== Mus musculus Ddost – Dolichyl-diphosphooligosaccharide--protein glycosyltransferase 48 kDa subunit [O54734] (entries 1 to 258 of 516) ==

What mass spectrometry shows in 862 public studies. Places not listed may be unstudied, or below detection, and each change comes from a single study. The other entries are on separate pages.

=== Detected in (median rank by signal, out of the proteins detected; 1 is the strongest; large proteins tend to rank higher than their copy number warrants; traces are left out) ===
intestinal crypt (Paneth cell-enriched): rank 10 of 1000 (1 study)
intestinal villus: rank 26 of 1000 (1 study)
lymph node fibroblastic reticular cells: rank 63 of 2800 (1 study)
lacrimal gland: rank 57 of 1500 (1 study)
small intestine epithelium: rank 100 of 4200 (2 studies, 91 to 120)
intestinal smooth muscle: rank 60 of 960 (1 study)
pancreatic islets: rank 150 of 5500 (7 studies, 21 to 480)
MIN6 cells: rank 160 of 5600 (2 studies)
proximal colon: rank 180 of 5900 (1 study)
IMG microglial cells: rank 210 of 7700 (2 studies, 150 to 280)
liver-recruited macrophages: rank 180 of 4600 (1 study)
type II pneumocytes: rank 110 of 1600 (1 study)
spinal cord macrophages: rank 260 of 8400 (1 study)
J774A.1 cells: rank 220 of 5900 (1 study)
bone marrow inflammatory monocytes: rank 240 of 6700 (1 study)
pancreas: rank 160 of 2700 (5 studies, 56 to 240)
distal colon: rank 240 of 6000 (1 study)
late 1-cell embryo: rank 220 of 5200 (2 studies, 190 to 260)
late 2-cell embryo: rank 230 of 5200 (2 studies, 210 to 240)
tenocytes: rank 250 of 6200 (1 study)
hepatoma cells: rank 310 of 8600 (1 study)
inhibitory forebrain neurons: rank 200 of 3800 (1 study)
Paneth cells (Mus musculus with Salmonella enterica): rank 230 of 4600 (1 study)
Paneth cells: rank 230 of 4600 (1 study)
Hoxb8-derived neutrophils: rank 220 of 3900 (1 study)
fetal liver HSPCs: rank 210 of 3800 (1 study)
cortical cultures: rank 230 of 4200 (1 study)
sublingual gland: rank 220 of 3900 (1 study)
cortical cultures (Mus musculus with Human alphaherpesvirus 1): rank 230 of 4100 (1 study)
stomach: rank 320 of 7700 (3 studies, 310 to 340)
mini-oocytes: rank 280 of 6000 (1 study)
podocytes: rank 270 of 5500 (2 studies, 240 to 310)
granulosa cells: rank 210 of 3200 (1 study)
intestinal epithelial cells: rank 320 of 7300 (1 study)
calvaria: rank 260 of 4600 (1 study)
gastric epithelial cells: rank 250 of 4400 (1 study)
pancreatic epithelial cells: rank 280 of 5400 (1 study)
lineage-negative bone marrow cells: rank 250 of 4000 (1 study)
jejunum: rank 270 of 4500 (4 studies, 210 to 470)
KP-1 cells: rank 240 of 3600 (1 study)
cardiac outflow tract: rank 320 of 6200 (1 study)
MII oocytes: rank 290 of 5200 (3 studies, 180 to 450)
Y1 cells: rank 240 of 3400 (1 study)
forearm bone: rank 330 of 6400 (1 study)
intestinal crypts: rank 260 of 3800 (2 studies, 33 to 480)
BMA3.1A7 cells: rank 310 of 5500 (1 study)
thymus: rank 380 of 7800 (3 studies, 310 to 570)
spermatocytes: rank 360 of 7000 (1 study)
Neuro-2a cells: rank 320 of 5200 (4 studies, 140 to 570)
femur: rank 350 of 6200 (1 study)
calvarial osteoblasts: rank 310 of 4800 (1 study)
round spermatids: rank 350 of 6100 (2 studies, 340 to 360)
hippocampal neurons: rank 380 of 7300 (2 studies, 380 to 390)
ovary: rank 380 of 6900 (2 studies, 320 to 430)
pelvis: rank 360 of 6100 (1 study)
glomeruli: rank 450 of 9700 (1 study)
pericytes: rank 320 of 5000 (1 study)
cecal submucosal edema: rank 210 of 2100 (1 study)
alveolar macrophages: rank 290 of 4000 (1 study)
Hoxb8-derived macrophages: rank 330 of 5100 (2 studies, 310 to 360)
germinal vesicle oocytes: rank 290 of 3800 (2 studies, 230 to 350)
cultured microglia: rank 400 of 7000 (1 study)
primary myoblasts: rank 340 of 5000 (2 studies, 330 to 350)
γδT17 cells: rank 380 of 6100 (1 study)
hematopoietic progenitor cells: rank 400 of 6600 (1 study)
large intestine: rank 420 of 7300 (1 study)
MH22a cells: rank 390 of 6300 (1 study)
KPK cells: rank 300 of 3700 (1 study)
muscle stem cells: rank 390 of 5900 (2 studies, 370 to 410)
peritoneal macrophages: rank 420 of 6800 (1 study)
small intestine: rank 370 of 5200 (3 studies, 200 to 730)
AML cells: rank 380 of 5600 (1 study)
splenic red pulp macrophages: rank 410 of 6400 (1 study)
cancer-associated fibroblasts: rank 380 of 5500 (1 study)
C2C12 cells: rank 400 of 6100 (2 studies, 270 to 540)
hepatocytes: rank 380 of 5300 (4 studies, 200 to 1500)
Hoxb8-FL cells: rank 270 of 2600 (1 study)
dorsal root ganglion: rank 470 of 7900 (3 studies, 470 to 550)
preosteoclasts: rank 400 of 5600 (1 study)
RAW264.7 cells: rank 340 of 3800 (6 studies, 190 to 550)
LM3 cells: rank 420 of 5800 (1 study)
head: rank 420 of 5800 (1 study)
blood basophils: rank 340 of 3700 (1 study)
intestinal organoids: rank 380 of 4600 (3 studies, 360 to 510)
bone marrow-derived dendritic cells: rank 300 of 2900 (2 studies, 290 to 310)
microglia: rank 420 of 5600 (10 studies, middle half 320 to 620)
periodontal ligament: rank 130 of 500 (1 study)
superior mesenteric artery: rank 280 of 2400 (1 study)
cytotoxic T cells: rank 470 of 6600 (5 studies, 410 to 560)
nucleus pulposus: rank 380 of 4300 (1 study)
Hoxb8 progenitor cells: rank 400 of 4800 (1 study)
spleen: rank 460 of 6100 (13 studies, middle half 400 to 490)
testis: rank 410 of 4800 (10 studies, middle half 310 to 560)
GT1-7 cells: rank 360 of 3700 (1 study)
embryo: rank 440 of 5400 (2 studies, 260 to 620)
skin fibroblasts: rank 440 of 5400 (1 study)
gonadal adipose tissue: rank 490 of 6400 (1 study)
bone marrow-derived dendritic cells (Mus musculus with Murine coronavirus): rank 310 of 2600 (1 study)
astrocytes: rank 510 of 6800 (2 studies, 310 to 710)
pancreatic cancer cells: rank 520 of 7100 (1 study)
forebrain excitatory neurons: rank 420 of 4700 (1 study)
spleen B cells: rank 490 of 5900 (2 studies, 450 to 520)
leukemia stem cells: rank 490 of 6100 (2 studies, 380 to 610)
forepaw: rank 370 of 3500 (1 study)
brain endothelial cells: rank 390 of 3700 (6 studies, 210 to 770)
adipose tissue: rank 520 of 6500 (1 study)
subcutaneous white adipose tissue: rank 510 of 6100 (3 studies, 460 to 510)
fibroblasts: rank 530 of 6400 (2 studies, 280 to 780)
glomerulus: rank 430 of 4200 (5 studies, 330 to 1700)
embryonic fibroblasts: rank 470 of 4800 (26 studies, middle half 270 to 640)
cortical thymic epithelial cells: rank 370 of 2900 (1 study)
colon: rank 390 of 3300 (12 studies, middle half 280 to 420)
thoracic aorta: rank 460 of 4400 (2 studies, 370 to 540)
activated T cells: rank 330 of 2300 (1 study)
embryonic cerebral cortex: rank 550 of 6200 (2 studies, 450 to 640)
3T3-L1 adipocytes: rank 380 of 3000 (1 study)
liver: rank 470 of 4500 (96 studies, middle half 350 to 600)
mesangial cells: rank 410 of 3500 (1 study)
forebrain: rank 620 of 7600 (1 study)
kidney glomerulus: rank 670 of 8800 (1 study)
Ba/F3 cells: rank 500 of 4900 (3 studies, 490 to 700)
bone marrow-derived macrophages: rank 430 of 3600 (13 studies, middle half 260 to 520)
BV-2 cells: rank 570 of 6000 (5 studies, 410 to 1100)
aortic root: rank 360 of 2400 (1 study)
oocytes: rank 390 of 2800 (6 studies, 250 to 510)
blood progenitor cells: rank 670 of 8300 (1 study)
CGR8 cells: rank 570 of 6000 (1 study)
Th2 cells: rank 630 of 7200 (2 studies, 430 to 840)
spinal cord neural stem cells: rank 550 of 5400 (1 study)
spinal cord stem cell cultures: rank 530 of 4900 (1 study)
spermatogonia: rank 580 of 5900 (2 studies, 480 to 700)
primary neurons: rank 730 of 9200 (1 study)
C2C12 myotubes: rank 460 of 3700 (4 studies, 250 to 850)
neural progenitor cells: rank 480 of 4000 (2 studies, 410 to 550)
cortical GFP-negative cells: rank 480 of 3900 (2 studies, 350 to 610)
sperm: rank 500 of 4200 (3 studies, 230 to 670)
Hepa 1-6 cells: rank 600 of 6100 (2 studies, 590 to 620)
NCU10K cells: rank 460 of 3600 (1 study)
bEnd.3 cells: rank 570 of 5300 (2 studies, 350 to 790)
marginal zone B cells: rank 540 of 4900 (1 study)
splenic marginal zone B cells: rank 550 of 4900 (1 study)
macrophages: rank 580 of 5500 (2 studies, 250 to 910)
activated B cells: rank 710 of 7800 (2 studies, 610 to 800)
B16-F10 cells: rank 690 of 7400 (1 study)
submandibular gland: rank 500 of 3900 (1 study)
prostate: rank 450 of 3100 (2 studies, 410 to 480)
natural killer cells: rank 540 of 4600 (2 studies, 290 to 800)
T-cell blasts: rank 520 of 4100 (1 study)
subcutaneous adipose tissue: rank 640 of 6200 (2 studies, 540 to 740)
back skin: rank 490 of 3600 (1 study)
bone marrow neutrophils: rank 500 of 3700 (4 studies, 200 to 750)
pulmonary artery smooth muscle cells: rank 390 of 2200 (1 study)
CD8+ T cells: rank 660 of 6500 (15 studies, middle half 580 to 810)
peritoneal exudate cells: rank 570 of 4700 (1 study)
visceral adipose tissue: rank 660 of 6300 (2 studies, 600 to 710)
AML12 cells: rank 530 of 4100 (3 studies, 510 to 890)
metaphase II oocytes: rank 340 of 1600 (1 study)
immortalized macrophages: rank 490 of 3400 (2 studies, 390 to 590)
lung endothelial cells: rank 250 of 900 (1 study)
bone marrow pro/pre-B cells: rank 540 of 4200 (1 study)
gonadal white adipose tissue: rank 270 of 1000 (1 study)
cortical astrocytes: rank 520 of 3900 (2 studies, 340 to 700)
blastocyst: rank 550 of 4200 (5 studies, 270 to 820)
oocytes and preimplantation embryos: rank 440 of 2600 (1 study)
retinal progenitor cells: rank 590 of 4700 (1 study)
tail tendon: rank 420 of 2300 (1 study)
mast cells: rank 700 of 6600 (1 study)
kidney: rank 600 of 4800 (28 studies, middle half 490 to 790)
monocytic MDSCs: rank 370 of 1900 (1 study)
cecum: rank 560 of 4200 (1 study)
peritoneal mast cells: rank 600 of 4700 (1 study)
NIH-3T3 cells: rank 590 of 4600 (8 studies, middle half 500 to 690)
lung: rank 620 of 5000 (21 studies, middle half 470 to 800)
CT26 cells: rank 410 of 2100 (1 study)
hematopoietic stem cells: rank 350 of 1500 (3 studies, 190 to 680)
N9 microglia: rank 710 of 6300 (1 study)
ileum: rank 350 of 1600 (3 studies, 160 to 430)
MEF cells: rank 640 of 5100 (1 study)
back skin dermis: rank 390 of 1900 (1 study)
gonadal white adipocytes: rank 780 of 7600 (1 study)
reprogrammed hepatocytes: rank 550 of 3800 (1 study)
paw skin: rank 750 of 6900 (2 studies, 720 to 770)
liver endothelial cells: rank 580 of 4100 (1 study)
bone marrow: rank 460 of 2600 (5 studies, 290 to 510)
lung fibroblasts: rank 760 of 7100 (1 study)
colon epithelium (Mus musculus with Citrobacter rodentium): rank 720 of 6300 (1 study)
circle of Willis: rank 580 of 4000 (1 study)
neuroblastoma tumor: rank 830 of 8200 (2 studies, 410 to 1300)
trachea: rank 330 of 1300 (1 study)
lung tumor: rank 650 of 5000 (2 studies, 620 to 690)
T cells: rank 660 of 5100 (4 studies, 400 to 750)
8-cell embryo: rank 400 of 1900 (4 studies, 260 to 910)
TtT/GF cells: rank 410 of 2000 (1 study)
cortical neurons: rank 650 of 4900 (9 studies, middle half 480 to 1300)
primary hepatocytes: rank 660 of 4900 (2 studies, 180 to 1100)
kidney (Mus musculus with Mouse kidney parvovirus): rank 430 of 2100 (1 study)
glomerular endothelial cells: rank 590 of 4000 (1 study)
cortico-hippocampal neurons: rank 580 of 3800 (1 study)
gastruloids: rank 670 of 5000 (1 study)
4-cell embryo: rank 390 of 1700 (4 studies, 210 to 600)
colon epithelial cells: rank 650 of 4700 (5 studies, 130 to 1300)
mIMCD-3 cells: rank 670 of 5100 (2 studies, 360 to 980)
sciatic nerve: rank 760 of 6400 (5 studies, 350 to 1400)
lung neutrophils: rank 610 of 4000 (2 studies, 360 to 850)
full-grown oocytes: rank 540 of 3200 (2 studies, 230 to 850)
intestine: rank 750 of 6000 (4 studies, 520 to 970)
EpH4 cells: rank 410 of 1800 (1 study)
anterior presomitic mesoderm: rank 840 of 7500 (1 study)
pancreatic ductal adenocarcinoma xenograft (Homo sapiens with Mus musculus): rank 510 of 2800 (1 study)
alveolar type 2 cells: rank 600 of 3700 (1 study)
cerebral microvessels: rank 470 of 2300 (1 study)
aorta: rank 590 of 3600 (5 studies, 240 to 820)
somites: rank 860 of 7500 (1 study)
induced regulatory T cells: rank 610 of 3800 (1 study)
embryonic stem cells: rank 700 of 5000 (25 studies, middle half 640 to 900)
B cells: rank 790 of 6000 (3 studies, 420 to 1700)
CLU177 cells: rank 660 of 4100 (1 study)
Pfa1 embryonic fibroblasts: rank 450 of 1900 (1 study)
right atrium: rank 770 of 5500 (2 studies, 710 to 830)
colon secretory progenitor cells: rank 350 of 1100 (1 study)
bone marrow-derived macrophages (Mus musculus with Mycobacterium avium): rank 480 of 2100 (1 study)
skin: rank 540 of 2600 (4 studies, 420 to 860)
epididymal white adipose tissue: rank 730 of 4800 (5 studies, 300 to 1200)
intestinal dendritic cells: rank 260 of 580 (1 study)
kidney tubules: rank 840 of 6100 (2 studies, 680 to 1000)
corpus callosum: rank 780 of 5100 (2 studies, 600 to 960)
mixed forebrain culture: rank 630 of 3300 (1 study)
NSC-34 cells: rank 870 of 6300 (1 study)
left atrium: rank 810 of 5300 (2 studies, 750 to 870)
colon (Mus musculus with Citrobacter rodentium): rank 770 of 4700 (1 study)
LSK hematopoietic stem and progenitor cells: rank 440 of 1500 (1 study)
osteoclasts: rank 660 of 3400 (1 study)
neural stem cells: rank 670 of 3600 (4 studies, 450 to 820)
MutuDC cells: rank 920 of 6400 (1 study)
2-cell embryo: rank 490 of 1800 (2 studies, 340 to 650)
colon absorptive progenitor cells: rank 470 of 1600 (1 study)
muscle satellite cells: rank 600 of 2700 (1 study)
small cell lung cancer cells: rank 880 of 5700 (1 study)
preCFU-E bone marrow progenitors: rank 770 of 4400 (1 study)
Purkinje cells: rank 600 of 2600 (1 study)
ileum (Mus musculus with Schistosoma mansoni): rank 380 of 1100 (1 study)
colon enterocytes: rank 450 of 1500 (1 study)
ear dermis: rank 520 of 2000 (1 study)
blood myeloid cells: rank 910 of 6000 (1 study)
CD4+ T cells: rank 920 of 6100 (9 studies, middle half 800 to 960)
cardiac endothelial cells: rank 550 of 2100 (1 study)
neural retina: rank 940 of 6200 (2 studies, 480 to 1400)
suprachiasmatic nucleus: rank 460 of 1500 (1 study)
posterior presomitic mesoderm: rank 1000 of 7400 (1 study)
skeletal muscle endothelial cells: rank 350 of 810 (1 study)
bone marrow monocytes: rank 790 of 4100 (1 study)
B16 cells: rank 930 of 5600 (1 study)
heart endothelial cells: rank 360 of 820 (1 study)
morula: rank 620 of 2400 (4 studies, 390 to 920)
muscle: rank 750 of 3500 (3 studies, 540 to 1700)
Th17 cells: rank 860 of 4600 (2 studies, 440 to 1300)
pluripotent stem cells: rank 1100 of 7000 (1 study)
LLC cells: rank 960 of 5500 (1 study)